**26S proteasome regulatory subunit 6B homolog (RPT3), Saccharomyces cerevisiae**

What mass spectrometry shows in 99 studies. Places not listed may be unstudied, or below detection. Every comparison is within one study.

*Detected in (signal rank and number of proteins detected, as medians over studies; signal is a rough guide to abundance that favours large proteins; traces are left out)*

- meiotic cells: #280 of 2600 (1 study)
- cultured cells: #580 of 2800 (90 studies, middle half 440 to 710)
- colonies: #720 of 2500 (1 study)

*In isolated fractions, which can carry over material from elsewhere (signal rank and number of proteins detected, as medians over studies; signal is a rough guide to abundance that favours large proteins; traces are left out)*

- cultured cells, ribosomes: #250 of 1900 (1 study)
- cultured cells, carbonate-washed membranes: #370 of 2900 (1 study)
- cultured cells, crude membranes: #540 of 3500 (1 study)
- cultured cells, insoluble fraction: #560 of 3000 (2 studies, 550 to 570)
- cultured cells, nucleus: #680 of 3400 (2 studies, 380 to 970)
- cultured cells, soluble fraction: #610 of 2200 (2 studies, 510 to 700)
- cultured cells, cytosol: #660 of 2600 (1 study)
- cultured cells, 1,000 g pellet: #1200 of 3900 (1 study)
- cultured cells, chromatin: #1200 of 4300 (2 studies, 1200 to 1300)
- cultured cells, mitochondria: #1200 of 4100 (1 study)

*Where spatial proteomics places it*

- proteasome: yeast cells

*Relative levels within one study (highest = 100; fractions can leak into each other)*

- fractions of cultured cells: cytosol 100, 1,000 g pellet 77, 3,000 g pellet 50, 6,000 g pellet 42, down to 78,000 g pellet 20

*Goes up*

- tunicamycin (4 h) vs untreated, in rpn4 deletion cells — wild-type Saccharomyces cerevisiae cells grown in SCD medium — 1.6x (n=4)
- 37 °C for 30 min then recovery at 25 °C vs 25 °C — soluble fraction of Saccharomyces cerevisiae cultures — 1.8x (n=3)
- Zeocin vs untreated, in wild-type cells — chromatin fraction of alpha-factor G1-arrested Saccharomyces cerevisiae cells — 1.4x (n=3)
- 42 °C for 60 min vs 25 °C, Hsf1-depleted Msn2/4-deleted cells — Saccharomyces cerevisiae cells — 1.6x (n=3)
- 37 °C for 60 min vs 25 °C, Hsf1-depleted Msn2/4-deleted cells — Saccharomyces cerevisiae cells — 1.9x (n=3)
- Hsf1 depletion with Msn2/Msn4 deletion vs wild type, at 37 °C for 60 min — Saccharomyces cerevisiae cells — 2.1x (n=3)
- 10 h vs 0 h in sporulation medium — diploid SK1 budding yeast cells — 1.5x (n=3)
- 8 mM DTT (2 h) vs untreated — whole-cell homogenate of Saccharomyces cerevisiae (strain SSY122) cells grown in SCD medium — 1.6x (n=3)

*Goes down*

- rpn4 deletion vs wild type, both untreated — wild-type Saccharomyces cerevisiae cells grown in SCD medium — 1.5x (n=4)

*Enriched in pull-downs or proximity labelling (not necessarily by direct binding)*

- wild-type uS5-FTP pull-down vs FTP alone — FTP affinity purifications from Saccharomyces cerevisiae cells — quantified only in uS5 wild type (n=4)
- Mcm4-GFP pull-down vs untagged control, both untreated — GFP-trap pull-downs from Saccharomyces cerevisiae W303 cells — 4.9x (n=4)
- Mcm4-GFP pull-down vs untagged control, both with MMS — GFP-trap pull-downs from Saccharomyces cerevisiae W303 cells — 4.4x (n=3)

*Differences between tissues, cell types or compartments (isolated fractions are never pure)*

- pellet vs supernatant fraction, unstressed — high-speed sedimentation fractions of cross-linked lysate of Saccharomyces cerevisiae cells expressing Myc-tagged Tpk3 — 4.5x lower (n=3)